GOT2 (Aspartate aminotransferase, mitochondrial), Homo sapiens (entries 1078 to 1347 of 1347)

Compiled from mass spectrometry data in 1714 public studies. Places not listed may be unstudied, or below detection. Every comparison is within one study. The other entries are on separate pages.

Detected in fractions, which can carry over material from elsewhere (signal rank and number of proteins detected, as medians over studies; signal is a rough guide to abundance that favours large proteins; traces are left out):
- mesenchymal stromal cells, extracellular vesicles  rank 400 of 2200 (1 study)
- SUP-B15 cells, cell surface  rank 420 of 2300 (1 study)
- neuroblastoma tumoroids, culture medium  rank 310 of 1200 (1 study)
- SH-SY5Y cells, extracellular neuromelanin-like granules  rank 380 of 1900 (1 study)
- T47D cells, mitochondria  rank 410 of 2100 (1 study)
- Expi293F cells, extracellular vesicles  rank 480 of 2900 (1 study)
- THP-1 cells, culture medium  rank 400 of 2000 (1 study)
- MCF-12F cells, mitochondria  rank 420 of 2100 (1 study)
- H522 cells, culture medium  rank 330 of 1300 (1 study)
- HCT116 cells, culture medium  rank 470 of 2400 (2 studies, 350 to 580)
- 3D bone model, culture medium  rank 460 of 2300 (1 study)
- MCF-7 cells, extracellular vesicles  rank 450 of 2100 (1 study)
- metastatic melanoma tissue, extracellular vesicles  rank 760 of 6000 (1 study)
- PANC-1 cells, culture medium  rank 350 of 1200 (1 study)
- EBV B lymphoblastoid cells, cell surface  rank 520 of 2700 (1 study)
- frontal cortex, sarkosyl-insoluble fraction  rank 380 of 1400 (2 studies, 150 to 600)
- Huh7 cells, culture medium  rank 380 of 1400 (1 study)
- SEM cells, cell surface  rank 490 of 2400 (1 study)
- BJ fibroblasts, protein aggregates  rank 390 of 1500 (1 study)
- SUIT-2 cells, culture medium  rank 450 of 1900 (1 study)
- colorectal cancer organoids, culture medium  rank 640 of 3700 (1 study)
- adipocytes, mitochondria  rank 480 of 2000 (1 study)
- PLB-985 cells, extracellular vesicles (Homo sapiens with Aspergillus fumigatus)  rank 420 of 1500 (1 study)
- myotubes, culture medium  rank 550 of 2500 (1 study)
- fetal cortex cerebroids, cellular CHAPS-soluble fraction  rank 580 of 2700 (1 study)
- pancreatic cancer cell lines, cell surface  rank 670 of 3600 (1 study)
- PLB-985 cells, extracellular vesicles  rank 440 of 1500 (1 study)
- HEK293 cells, culture medium  rank 500 of 1900 (2 studies, 260 to 740)
- MM.1S cells, cell surface  rank 640 of 2900 (1 study)
- HepG2 cells, mitochondria  rank 490 of 1700 (1 study)
- plasma cells, cell surface  rank 710 of 3500 (1 study)
- A549 cells, late endosomes (Homo sapiens with Influenza A virus)  rank 1000 of 7200 (1 study)
- virions (Human betaherpesvirus 5 with Homo sapiens)  rank 540 of 1800 (1 study)
- REH cells, cell surface  rank 610 of 2300 (1 study)
- HEK293T cells, microsomes  rank 1000 of 6400 (1 study)
- RS4;11 cells, cell surface  rank 670 of 2600 (1 study)
- cerebral cortex, microvessels  rank 1000 of 6100 (1 study)
- MEG-01 cells, secretome  rank 650 of 2300 (1 study)
- 16HBE14o- cells, microvesicles (Homo sapiens with Mycobacteroides abscessus)  rank 920 of 4500 (1 study)
- iPSC-derived cortical neurons, insoluble fraction  rank 780 of 3200 (1 study)
- L363 cells, cell surface  rank 790 of 3000 (1 study)
- Jurkat cells, extracellular vesicles  rank 1000 of 4600 (1 study)
- U2OS cells, nucleus  rank 830 of 3100 (1 study)
- SK-N-AS cells, plasma membrane  rank 1100 of 4400 (1 study)
- RPE1 cells, chromatin  rank 1100 of 4600 (1 study)
- SK-N-BE(2)-C cells, plasma membrane  rank 1200 of 4900 (1 study)
- vascular smooth muscle cells, extracellular vesicles  rank 1000 of 3900 (1 study)
- HCT116 cells, membranes  rank 1100 of 3800 (1 study)
- ASC52telo cells, extracellular vesicles  rank 1100 of 3700 (1 study)
- MDA-MB-231 cells, cytosol  rank 1200 of 4200 (1 study)
- A549 cells, early endosomes (Homo sapiens with Influenza A virus)  rank 1700 of 7400 (1 study)
- HEK293F cells, nucleus  rank 1400 of 5100 (1 study)
- naive pluripotent stem cells, chromatin  rank 1600 of 5600 (1 study)

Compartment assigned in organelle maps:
- mitochondrion  U2OS cells, NCI-H1975 cells, Flp-In 293 cells, MRC-5 cells, fibroblasts, HFFF2 cells, liver, HEK293 cells, SGBS adipocytes, THP-1 cells, iNeurons, iPSC-CMs, CFBE41o- cells, A549 cells

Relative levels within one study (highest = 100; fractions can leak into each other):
- biliary tract cancer cell lines 100, pleura cancer cell lines 89, esophagus cancer cell lines 85, prostate cancer cell lines 84, down to haematopoietic and lymphoid cancer cell lines 43
- SK-BR-3 cells 100, HCC1954 cells 77, HCC1937 cells 75, LCC2 cells 66, down to HCC1569 cells 47
- HCC1937 cells 100, MDA-MB-453 cells 82, HCC2157 cells 78, SUM185PE cells 68, down to BT-549 cells 57
- cortical neurons 100, induced pluripotent stem cells 52, neural progenitor cells 42
- hepatocytes 100, Kupffer cells 14, hepatic stellate cells 10, liver sinusoidal endothelial cells 7
- TOM-1 cells cell surface 100, BV-173 cells cell surface 57, SUP-B15 cells cell surface 46, SEM cells cell surface 35, down to BEL-1 cells cell surface 9
- HL-60 cells 100, HEL92.1.7 cells 70, NB4 cells 60, KG-1 cells 57, down to MM6 cells 16
- SK-MEL-3 cells 100, A375 cells 87, SK-MEL-1 cells 78, RPMI-7951 cells 56, down to G-361 cells 43
- HPB-ALL cells 100, MN-60 cells 91, KARPAS-45 cells 76, TANOUE cells 73, down to KOPN-8 cells 43
- KYSE-270 cells 100, SU.86.86 cells 95, TT cells 83, COR-L24 cells 22
- MIA PaCa-2 cells 100, Hs 766T cells 83, AsPC-1 cells 43, PL45 cells 33
- Caco-2 cells membranes 100, SK-BR-3 cells membranes 51, PNT2 cells membranes 16
- fractions of trophectoderm stem cells: nanovesicles 100, whole 45, extracellular vesicles 15
- stromal vascular fraction 100, white adipose tissue 50, adipocytes 22
- HuH-1 cells 100, HepG2 cells 91, SNU-182 cells 69, HLE cells 65, down to HuH-6 cells 43
- SW1990 cells 100, MIA PaCa-2 cells 71, AsPC-1 cells 51, HPAC cells 39, down to PANC-1 cells 28
- RKO cells 100, LNCaP cells 60, HepG2 cells 59, Jurkat cells 32, down to HEK293 cells 22
- HuH-1 cells 100, HepG2 cells 91, PH5CM-LTb1 cells 74, SNU-182 cells 69, down to Huh-6 cells 43
- NBL-S cells 100, SH-SY5Y cells 90, NLF cells 49
- astrocytes membranes 100, GIN31 cells membranes 73, GIN28 cells membranes 51, GIN8 cells membranes 49
- PANC-1 and stellate cell co-culture 100, PANC-1 cells 99, pancreatic stellate cells 43
- bone marrow reticulocytes 100
- gastric tumor tissue 100, gastric tumor tissue immune cells 40, gastric tumor stroma 33
- fractions of neural stem cells: cytosol 100, whole 75, nucleus 26
- fractions of DiFi cells: non-vesicular fraction 100, heavy extracellular vesicles 63, extracellular vesicles 9
- MCF10A cells 100, BT-549 cells 32, MDA-MB-231 cells 30
- fractions of HEK293T cells: whole 100, REEP5-positive ER membrane vesicles 40, microsomes 37
- fractions of HEK293T cells: whole 100, SEC61b-positive ER membrane vesicles 29, microsomes 24
- fractions of MDA-MB-231 cells: motile vesicles 100, blebbisomes 39, large extracellular vesicles 32, small extracellular vesicles 1

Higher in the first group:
- actinomycin D + nutlin-3a vs untreated [human A549 lung carcinoma cells (lysate)]: 1.8x (n=3)
- term vs second trimester gestation [extracellular vesicles isolated from human amniotic fluid]: 1.9x (n=6)
- ARDS vs healthy control [sorted CD14++CD16- classical blood monocytes of adults]: 3.9x (n=4)
- neurons vs neural progenitor cells [cortical neurons differentiated from human induced pluripotent stem cells vs neural progenitor cells differentiated from human induced pluripotent stem cells]: 2.3x (n=6)
- cortical organoids (IDMA medium) vs undifferentiated iPSCs [10-week cortical organoids differentiated from human induced pluripotent stem cells vs human induced pluripotent stem cells (UCLiOO017-A-1 line)]: 3.5x (n=3)
- cortical organoids (BrainPhys medium) vs undifferentiated iPSCs [10-week cortical organoids differentiated from human induced pluripotent stem cells vs human induced pluripotent stem cells (UCLiOO017-A-1 line)]: 3.9x (n=3)
- STM METTL3 inhibitor vs DMSO [cultured human cells]: 1.3x (n=4)
- 30 days of differentiation vs undifferentiated stem cells [human neocortex-derived neuroepithelial stem cell cultures]: 1.7x (n=3)
- 60 days of differentiation vs undifferentiated stem cells [human neocortex-derived neuroepithelial stem cell cultures]: 2.6x (n=3)
- 90 days of differentiation vs undifferentiated stem cells [human neocortex-derived neuroepithelial stem cell cultures]: 2.2x (n=3)
- 120 days of differentiation vs undifferentiated stem cells [human neocortex-derived neuroepithelial stem cell cultures]: 2.6x (n=2)
- rosiglitazone vs solvent control [adipocytes differentiated in culture from stromal vascular fraction cells of human subcutaneous adipose tissue]: 1.6x (n=7)
- 3D bioreactor vs 2D plate culture, exomeres [conditioned medium of human DiFi colorectal cancer cells]: 3.4x (n=3)
- 3D bioreactor vs 2D plate culture, supermeres [conditioned medium of human DiFi colorectal cancer cells]: 2.6x (n=3)
- eosinophilic esophagitis vs healthy control [esophageal epithelial biopsies from adults]: 1.7x (n=10)
- gefitinib-resistant HCC827/GR vs parental HCC827 [human HCC827 lung adenocarcinoma cells]: 1.7x (n=3)
- hypoxia (1% O2, 1 week) vs normoxia (21% O2) [human HEK293 wild-type cells]: 1.6x (n=3)
- MG132 vs DMSO in cysteine-free medium [human HEK293T cells]: 1.9x (n=4)
- day 20 of HC3X differentiation vs day 0 undifferentiated [human induced pluripotent stem cells undergoing hepatogenic differentiation]: 2.8x (n=4)
- vaccinia virus infection (18 h) vs mock [human HFFF-TERT fibroblasts, cell-surface glycoprotein enrichment]: 1.7x (n=2)
- narciclasine (24 h) vs DMSO [human HMC3 microglial cells]: 1.8x (n=3)
- Torin2 (24 h) vs DMSO [human HMC3 microglial cells]: 1.9x (n=3)
- day 7 vs day 0 of differentiation [human imBMEP-A immortalized bone marrow erythroid progenitor cells]: 1.8x (n=8)
- replicative senescent vs proliferative [NP-40-insoluble fraction of human IMR90 lung fibroblasts]: 1.6x (n=4)
- replicative senescent vs proliferative, both ATP-supplemented [NP-40-insoluble fraction of human IMR90 lung fibroblasts]: 1.9x (n=4)
- Ngn2-induced neurons (18 days) vs hiPSCs [human hiPSC-derived Ngn2-induced neurons vs human hiPSCs]: 1.8x (n=2)
- day 40 neurons vs undifferentiated iPSCs [human iPSC-derived NGN2-induced glial-free excitatory neurons (igNeurons) differentiated from iPSCs]: 2.7x (n=3)
- iPSC 201B7 vs parental dermal fibroblasts [human induced pluripotent stem cells 201B7 vs human dermal fibroblasts HDF1388 in culture]: 1.8x (n=3)
- aneurysm tissue without thrombus vs control aorta [infrarenal abdominal aorta tissue from human adults]: 1.5x (n=5)
- TNFα and IL-1β stimulation (14 days) vs unstimulated [small extracellular vesicles from the supernatant of human iPSC-derived astrocytes]: 2.2x (n=5)
- day 60 vs day 5 of maturation, wild type [human iPSC-derived cardiomyocytes]: 3.5x (n=3)
- day 60 vs day 5 of maturation, cTnC D65A mutant [human iPSC-derived cardiomyocytes]: 3.4x (n=3)
- day 28 of neuronal differentiation vs undifferentiated iPSCs [human KOLF2.1J iPSCs differentiated into neurons in culture]: 2x (n=5)
- day 17 of differentiation vs day 0 iPSCs [human Ff-I01 iPSCs differentiated into hepatocyte-like cells in 2D culture]: 6.6x (n=2)
- day 21 of differentiation vs day 0 iPSCs [human Ff-I01 iPSCs differentiated into hepatocyte-like cells in 2D culture]: 5.5x (n=3)
- chronic BRAF-inhibitor resistant vs parental, both DMSO-treated [human K029A melanoma cells]: 1.5x (n=3)
- imatinib-resistant ImR vs parental K562, both drug-free [human K562 chronic myeloid leukemia cells and their imatinib-resistant derivative ImR]: 1.5x (n=4)
- chromophobe renal cell carcinoma tumour vs adjacent healthy kidney tissue [adjacent non-tumour kidney tissue from patients with chromophobe renal cell carcinoma]: 1.6x (n=10)
- hepatocellular carcinoma vs intrahepatic cholangiocarcinoma on normal liver [fresh-frozen tumour tissue from patients with liver or bile duct cancers]: 3.5x (n=6)
- LNCaP prostate cancer cells vs benign RWPE-1 cells, both in MEM [human LNCaP prostate cancer cells vs human RWPE-1 benign prostate epithelial cells]: 1.6x (n=3)
- 10 nM R1881 vs ethanol vehicle [human LNCaP cells grown in charcoal-stripped serum medium]: 1.6x (n=3)
- fibrotic honeycomb airways vs non-fibrotic control airways [airway cells laser-microdissected from human lung tissue sections]: 1.5x (n=6)
- tamoxifen-resistant (TAMR) vs parental, both serum-starved and unstimulated [human MCF7 breast cancer cells]: 2.2x (n=3)
- tamoxifen-resistant (TAMR) cells with 4-hydroxytamoxifen vs parental cells in normal medium [human MCF7 breast cancer cells]: 1.7x (n=3)
- palbociclib (7 days) vs DMSO, serum-free medium for the last 24 h [human MDA-MB-231 breast cancer cells]: 1.3x (n=3)
- palbociclib (7 days) vs DMSO [serum-free culture medium of human MDA-MB-231 breast cancer cells]: 1.9x (n=3)
- pomalidomide (24 h) vs DMSO [human MM.1S multiple myeloma cells]: 3x (n=2)
- palbociclib (24 h) vs DMSO [human MM.1S multiple myeloma cells]: 2.8x (n=2)
- YKL-06-102 (24 h) vs DMSO [human MM.1S multiple myeloma cells]: 3.3x (n=2)
- 100 nM crenolanib vs DMSO control [human MOLM-14 acute myeloid leukemia cells]: 1.3x (n=3)
- MEK inhibitor (72 h) vs DMSO [human high-grade serous ovarian cancer cells]: 1.5x (n=3)
- day 59 duct-like organoids vs day 13 pancreatic progenitors [pancreatic cells differentiated in vitro from human embryonic stem cell line HUES8]: 1.3x (n=3)
- crenolanib vs PDGFB [conditioned medium of human pancreatic stellate cells]: 1.7x (n=3)
- 500 nM brequinar (7 days) vs DMSO [human PaTu-8902 pancreatic cancer cells]: 1.4x (n=3)
- 5 uM brequinar (7 days) vs DMSO [human PaTu-8902 pancreatic cancer cells]: 1.5x (n=3)
- prostate cancer (all five grades pooled) vs benign prostatic hyperplasia [prostate tissue from men after radical prostatectomy]: 2.2x (n=5)
- enlarged cells vs contact-inhibited cells, both in palbociclib for 6 days [human RPE1 cells arrested in G1 with palbociclib]: 1.4x (n=3)
- 10 µM TBBPA vs DMSO (8 days) [in vitro differentiated human SGBS adipocytes]: 1.6x (n=4)
- differentiation for 10 days vs undifferentiated, wild type [human SH-SY5Y neuroblastoma cells]: 1.8x (n=3)
- long-term endurance training vs untrained, in women [vastus lateralis skeletal muscle of adult women]: 1.5x (n=8)
- oxaliplatin vs untreated, both with OGT knockdown [human SW620 colorectal cancer cells]: 1.9x (n=3)
- SW620 vs SW480 cells [human SW620 colorectal adenocarcinoma cells vs human SW480 colorectal adenocarcinoma cells]: 1.3x (n=3)
- chronic vs acute stimulation at day 8 [in vitro stimulated primary human T cells]: 1.7x (n=3)
- Semliki Forest virus infection vs mock [human THP-1 cells]: 1.7x (n=4)
- MVA infection (12 h) vs mock-infected (12 h) [PMA-differentiated human THP-1 macrophages]: 1.6x (n=2)
- MVA infection with cytosine arabinoside (12 h) vs mock-infected (12 h) [PMA-differentiated human THP-1 macrophages]: 1.5x (n=2)
- PMA-differentiated M0 macrophages vs undifferentiated THP-1 monocytes [PMA-differentiated human THP-1 macrophages vs human THP-1 cells]: 3.4x (n=3)
- DON vs untreated [human U937 promonocytic cells]: 1.5x (n=3)
- DON plus prostratin vs untreated [human U937 promonocytic cells]: 1.3x (n=3)
- recipients 4 weeks after transplantation vs donors before transplantation [urine of people in living kidney transplantation]: 2.4x (n=23)
- TA shRNA knockdown vs no knockdown, both with doxycycline for 9 days [human WaGa Merkel cell carcinoma cells]: 1.6x (n=3)
- etoposide-resistant WERI-ETOR vs parental WERI-RB1 [human WERI-RB1 retinoblastoma cells]: 1.7x (n=5)

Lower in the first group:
- EBV infection (2 days) vs uninfected [primary B cells isolated from human peripheral blood and cultured]: 1.3x (n=3)
- 7 days storage vs immediate processing, citrate tube [large extracellular vesicles isolated from blood plasma of healthy adults]: 12x (n=3)
- BT-549 triple-negative breast cancer cells vs non-tumorigenic MCF-10A cells [human BT-549 breast cancer cells vs human MCF-10A breast epithelial cells]: 3.1x (n=9)
- hESC-macrophage engraftment vs no macrophages, day 3 [engineered cardiac microtissues from human embryonic stem cell-derived cardiomyocytes and fibroblasts]: 1.5x (n=7)
- day 25 vs day 0 of differentiation [human cerebral organoids derived from stem cells]: 1.5x (n=4)
- day 43 vs day 0 of differentiation [human cerebral organoids derived from stem cells]: 1.9x (n=4)
- day 70 vs day 0 of differentiation [human cerebral organoids derived from stem cells]: 1.8x (n=4)
- day 120 vs day 0 of differentiation [human cerebral organoids derived from stem cells]: 1.7x (n=4)
- embryoid body differentiation vs undifferentiated stem cells [embryoid bodies differentiated from human HS980 embryonic stem cells vs human HS980 embryonic stem cells]: 1.4x (n=3)
- IFNα2a vs untreated, in USP18 knockout [human HAP1 cells]: 1.7x (n=3)
- COX6B1 knockout vs wild type [human HEK293 cells]: 1.9x (n=3)
- middle-dose deoxynivalenol vs DMSO vehicle [differentiated human HepaRG hepatocyte-like cells]: 1.7x (n=4)
- HNF4A DNA-binding domain deletion vs wild type, at day 9 [hepatic progenitor cells (day 9 of differentiation) derived from human embryonic stem cells]: 1.7x (n=4)
- HNF4A DNA-binding domain deletion vs wild type, at day 16 [immature hepatocytes (day 16 of differentiation) derived from human embryonic stem cells]: 2.1x (n=4)
- PLD3 knockout vs wild type [human HMC3 microglia cells]: 1.6x (n=3)
- elesclomol with CuCl2 vs vehicle (DMSO) [human HT-1080 fibrosarcoma cells]: 1.4x (n=3)
- 25 µM mitragynine (24 h) vs DMSO vehicle [human HT-29 colorectal adenocarcinoma cells]: 2.3x (n=5)
- 50 µM mitragynine (24 h) vs DMSO vehicle [human HT-29 colorectal adenocarcinoma cells]: 4.5x (n=5)
- day 8 vs day 0 of neuronal differentiation [H9 human embryonic stem cells differentiating into induced neurons by NGN2 induction]: 1.4x (n=2)
- day 7 of differentiation vs day 0 iPSCs [human Ff-I01 iPSCs differentiated into hepatocyte-like cells in 2D culture]: 1.8x (n=3)
- day 9 of differentiation vs day 0 iPSCs [human Ff-I01 iPSCs differentiated into hepatocyte-like cells in 2D culture]: 1.4x (n=3)
- day 11 of differentiation vs day 0 iPSCs [human Ff-I01 iPSCs differentiated into hepatocyte-like cells in 2D culture]: 1.7x (n=3)
- day 13 of differentiation vs day 0 iPSCs [human Ff-I01 iPSCs differentiated into hepatocyte-like cells in 2D culture]: 1.4x (n=3)
- MYLIP knockdown vs non-targeting control [lysosomes isolated by Lyso-IP from human K562 CRISPRi cells (total lysosomal extract)]: 1.4x (n=3)
- hepatocellular carcinoma tumor vs adjacent non-tumor tissue [liver tissue from patients with hepatocellular carcinoma]: 3.1x (n=124)
- hepatocellular carcinoma tumor vs matched adjacent non-tumor tissue [liver tissue of hepatocellular carcinoma patients]: 3.6x (n=8)
- lymphocyte-rich hepatocellular carcinoma vs adjacent normal tissue [formalin-fixed paraffin-embedded liver tissue from patients with hepatocellular carcinoma]: 2.1x (n=13)
- hepatocellular carcinoma tumor vs adjacent non-tumorous liver [immune cell-depleted cell pellets (tumor, hepatocyte and stromal cells) from liver tissue of patients with hepatocellular carcinoma]: 1.7x (n=29)
- severe alcohol-related hepatitis vs healthy liver [RIPA-soluble protein fraction of human liver tissue]: 2.4x (n=11)
- alcohol-related cirrhosis vs healthy liver [RIPA-soluble protein fraction of human liver tissue]: 1.9x (n=11)
- recurrence vs non-recurrence of hepatocellular carcinoma [distant normal liver tissue (>5 cm from tumour edge) of hepatocellular carcinoma patients]: 1.9x (n=3)
- CL1-5 cell line vs CL1-0 cell line [membrane proteins from human lung adenocarcinoma cell lines]: 3.1x (n=3)
- TR-57 (150 nM, 48 h) vs DMSO vehicle [human MDA-MB-231 triple-negative breast cancer cells]: 2.5x (n=11)
- MDA-MB-231 triple-negative breast cancer cells vs non-tumorigenic MCF-10A cells [human MDA-MB-231 breast cancer cells vs human MCF-10A breast epithelial cells]: 3.3x (n=9)
- pancreatoblastoma vs normal [formalin-fixed paraffin-embedded pancreas tissue from people]: 1.7x (n=9)
- long-term zinc treatment vs untreated [human PC-3 prostate cancer cells]: 1.5x (n=3)
- PC3 prostate cancer cells vs benign RWPE-1 cells, both in MEM [human PC3 prostate cancer cells vs human RWPE-1 benign prostate epithelial cells]: 1.7x (n=3)
- signet ring carcinoma cells vs non-cancerous epithelial cells [laser-microdissected cells from formalin-fixed prostate tissue of a patient with signet ring cell carcinoma]: 2.7x (n=3)
- 48 h after enzymatic dissociation vs undissociated monolayer [human induced pluripotent stem cell-derived retinal pigment epithelium monolayers]: 1.4x (n=3)
- keloid scar vs adjacent normal skin [normal skin tissue adjacent to keloid scars from patients]: 2.1x (n=6)
- 2 days after wounding vs 1 day after wounding [full-thickness skin biopsies from leg wounds of healthy older adults]: 1.7x (n=14)
- 7 days after wounding vs 1 day after wounding [full-thickness skin biopsies from leg wounds of healthy older adults]: 1.7x (n=14)
- periprosthetic joint infection vs non-infectious arthroplasty failure [sonicate fluid from arthroplasty components removed at revision surgery from people]: 2.8x (n=24)
- stage T2-T3 grade 3 vs stage Ta grade 1 tumours [urothelial bladder cancer tissue from patients]: 1.8x (n=6)

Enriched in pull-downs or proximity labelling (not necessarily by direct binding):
- TMEM126A-Flag pull-down vs wild-type control, digitonin [anti-FLAG pull-downs from human cultured cells]: 3.8x (n=3)
- HA lysosome IP vs FLAG control IP, both DMSO-treated [lysosome immunoprecipitates (LysoIP, HA-tagged) from patient-derived glioblastoma stem-like cells vs FLAG-tag control immunoprecipitates from patient-derived glioblastoma stem-like cells]: 2.2x (n=4)
- wild-type envelope pull-down vs control pull-down [anti-FLAG pull-downs from human HaCaT keratinocytes expressing FLAG-tagged dengue virus envelope protein]: 3.4x (n=3)
- UV crosslinked vs non-crosslinked [poly(A) RNA-bound proteins from mitochondria isolated from 4-thiouridine-labelled human HEK293e cells]: quantified only in crosslinked (n=3)
- 10 µM P4:30 probe vs DMSO without probe [streptavidin pull-downs of probe-labeled proteins from HEK293 cell lysate]: 2.1x (n=4, technical repeats)
- SLC4A2 pull-down vs GFP alone [StrepTactin pull-downs from doxycycline-induced human HEK 293 cells overexpressing a Strep-HA-tagged bait]: quantified only in SLC4A2 (n=2)
- SunTag-tagged PFN1 C71G vs untagged PFN1 C71G [streptavidin pull-downs from methanol-fixed human HEK293T cells expressing profilin 1 variants, labelled in trans with antibody-APEX2]: 2.3x (n=3)
- RPL19-9xFLAG pull-down vs parental HEK293T pull-down [anti-FLAG pull-downs from human HEK293T cells]: 2.5x (n=4)
- RPL28-9xFLAG pull-down vs parental HEK293T pull-down [anti-FLAG pull-downs from human HEK293T cells]: 2.9x (n=4)
- AFG3L2-His pull-down vs cells without His-tagged bait [anti-His pull-downs from human HEK293T Flp-In T-REx cells after DSP cross-linking and digitonin lysis]: 2.4x (n=4)
- 673A-Ald probe pull-down vs DMSO no-probe control [streptavidin pull-downs from human cells with doxycycline-induced NRAS Q61R expression after 14 days of senescence induction]: 2.8x (n=4)
- surface biotinylation pull-down vs non-biotinylated control [KMT2A-rearranged B-cell precursor acute lymphoblastic leukemia patient-derived xenograft cells isolated from spleens of NSG mice]: quantified only in Biotinylated (n=11)
- basolateral biotinylated pull-down vs non-biotinylated background [NeutrAvidin pull-downs from polarized human T84 cell monolayers on transwell inserts]: 7.5x (n=4)

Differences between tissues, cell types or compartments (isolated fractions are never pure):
- late vs early endosomes, infected without amphotericin B [Homo sapiens A549 cells]: 1.9x higher (n=3)
- primary adipocytes vs stromal vascular fraction [Homo sapiens]: 4.2x lower (n=7)
- density fraction 4 (endo-lysosomal-enriched EVs) vs fraction 1 (plasma membrane-enriched EVs) [extracellular vesicles isolated by density gradient from postmortem brain tissue of individuals with Alzheimer's disease]: 2x lower (n=8)
- density fraction 7 (mitochondria-enriched EVs) vs fraction 4 (endo-lysosomal-enriched EVs) [extracellular vesicles isolated by density gradient from postmortem brain tissue of individuals with Alzheimer's disease]: 2.2x higher (n=8)
- membrane/organelle fraction vs cytosol, resting cells [Homo sapiens CD4+ T cells]: 5x higher (n=3)
- artery vs adjacent parenchyma, non-demented control [Homo sapiens]: 2.4x lower (n=4)
- isolated cerebral vessels vs bulk cortical tissue [cortical brain tissue of healthy adult humans]: 3x lower (n=4)
- DCX-YFP high vs DCX-YFP negative cells, time point 1 [FACS-sorted cells from human cerebral organoids carrying a DCX-YFP reporter]: 1.8x higher (n=3)
- nucleus vs cytoplasm in mock-infected cells [Homo sapiens cultured cells]: 5.6x lower (n=4)
- exomeres vs extracellular vesicle pellet, 2D culture [conditioned medium of human DiFi colorectal cancer cells]: quantified only in Exomere 2D (n=3)
- supermeres vs extracellular vesicle pellet, 2D culture [conditioned medium of human DiFi colorectal cancer cells]: quantified only in Supermere 2D (n=3)
- exomeres vs extracellular vesicle pellet, 3D culture [conditioned medium of human DiFi colorectal cancer cells]: 3.1x higher (n=3)
- supermeres vs extracellular vesicle pellet, 3D culture [conditioned medium of human DiFi colorectal cancer cells]: 3.1x higher (n=3); this study has 2 more such comparisons
- fibroblasts vs embryonic stem cells [Homo sapiens]: 1.8x lower (n=3)
- foreskin fibroblasts vs H9 embryonic stem cells [Homo sapiens]: 1.4x lower (n=3)
- foreskin fibroblasts vs HS980 embryonic stem cells [Homo sapiens]: 1.4x lower (n=3)
- nuclear vs cytoplasmic fraction, mock-infected [Homo sapiens foreskin fibroblasts]: 13x lower (n=3)
- tumor cell regions vs cancer-associated fibroblast regions [Homo sapiens]: 3x higher (n=3)
- HCT116 vs HCT15 cells, both with BSA vehicle [Homo sapiens]: 1.6x lower (n=6)
- nuclear fraction vs cytoplasmic fraction [Homo sapiens HEK293F cells]: 7.7x lower (n=4)
- microsomes vs cell lysate [human HEK293T cells expressing cleavable epitope-tagged REEP5]: 2.7x lower (n=3)
- microsomes vs cell lysate [human HEK293T cells expressing cleavable epitope-tagged SEC61b]: 4.1x lower (n=3)
- hepatic stellate cells vs hepatocytes [Homo sapiens]: 9.6x lower (n=3)
- HepG2 cells vs PH5CH hepatocytes [Homo sapiens]: 1.7x higher (n=3)
- Huh-7 Lunet hepatoma cells vs HEK293 cells [Homo sapiens]: 1.9x higher (n=4)
- neurites vs somata, wild-type ZNF804A [Homo sapiens iPSC-derived cortical neurons]: 1.7x lower (n=5)
- 30,000 g pellet vs 10,000 g pellet [extracellular vesicles from conditioned medium of human Jurkat cells]: 3.7x lower (n=3)
- 100,000 g pellet vs 10,000 g pellet [extracellular vesicles from conditioned medium of human Jurkat cells]: 10x lower (n=3)
- liver sinusoidal endothelial cells vs hepatocytes [Homo sapiens]: 14x lower (n=3)
- blood vessels vs alveoli [laser-microdissected formalin-fixed paraffin-embedded lung sections from people with idiopathic pulmonary fibrosis]: 2.1x lower (n=3)
- MCF-7 vs HEK293 cells [Homo sapiens]: 1.6x lower (n=3)
- MoVes vs small EVs [extracellular vesicles from human MDA-MB-231 breast cancer cells]: 230x higher (n=3)
- monocytes vs CD8+ T cells [Homo sapiens]: 3.4x lower (n=4)
- nucleus vs whole cell input [human neural stem cells]: 2.8x lower (n=4)
- nucleus vs cytosol [human neural stem cells]: 3.8x lower (n=4)
- hSYN1::dTomato+ neurons vs SOX2::EGFP+ progenitors at day 60 [Homo sapiens]: 1.4x higher (n=3)
- hSYN1::dTomato+ neurons vs SOX2::EGFP+ progenitors at day 90 [Homo sapiens]: 1.7x higher (n=3)
- hSYN1::dTomato+ neurons vs SOX2::EGFP+ progenitors at day 120 [Homo sapiens]: 1.7x higher (n=3)
- stroma vs tumor epithelium [Homo sapiens]: 1.9x lower (n=15)
- large EVs vs small EVs, both from non-demented controls [Homo sapiens prefrontal cortex]: 12x higher (n=3, technical repeats)
- RKO cells vs iPSCs [Homo sapiens]: 1.7x higher (n=3)
- large extracellular vesicles vs cell lysate [human SW480 colorectal cancer cells]: 54x lower (n=3)
- small membrane-bound remnants vs cell lysate [human SW480 colorectal cancer cells]: 9.2x lower (n=3)
- small extracellular vesicles vs cell lysate [human SW620 colorectal cancer cells]: 24x lower (n=3)
- large extracellular vesicles vs cell lysate [human SW620 colorectal cancer cells]: 6.5x lower (n=3)
- small membrane-bound remnants vs cell lysate [human SW620 colorectal cancer cells]: 2.7x lower (n=3)
- extruded nanovesicles vs whole cell lysate [Homo sapiens trophectoderm stem cells]: 1.9x higher (n=5)
- extracellular vesicles vs whole cell lysate [Homo sapiens trophectoderm stem cells]: 2.7x lower (n=6)
- whole adipose tissue vs stromal vascular fraction [Homo sapiens]: 1.9x lower (n=7)
- purified myelin vs white matter homogenate [Homo sapiens white matter]: 1.7x higher (n=2)
- white matter vs cortex in control brain [laser-microdissected formalin-fixed post-mortem human brain tissue]: 2x lower (n=3)

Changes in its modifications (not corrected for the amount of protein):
- K234 acetylation (P00505): HDAC3 knockout with catalytically inactive HDAC3 vs wild type [human HAP1 cells]: 1.6x lower (n=3)
- K302 acetylation (P00505): HDAC3 knockout with catalytically inactive HDAC3 vs wild type [human HAP1 cells]: 1.5x lower (n=3)
- K363 acetylation (P00505): HDAC3 knockout with catalytically inactive HDAC3 vs wild type [human HAP1 cells]: 1.7x lower (n=3)
- K59 acetylation (P00505): HDAC3 knockout with catalytically inactive HDAC3 vs wild type [human HAP1 cells]: 1.4x lower (n=3)
- K94 acetylation (P00505): HDAC3 knockout with catalytically inactive HDAC3 vs wild type [human HAP1 cells]: 1.7x lower (n=3)
- Y401 tyrosine phosphorylation (P00505): CSK inhibitor (120 min) vs DMSO [human DOHH2 B-cell lymphoma cells]: 1.8x higher (n=3)
- Y96 tyrosine phosphorylation (P00505): 3-IB-PP1 (15 min) vs DMSO [human TMD8 B-cell lymphoma cells expressing analog-sensitive CSK-T266G]: 1.6x lower (n=2)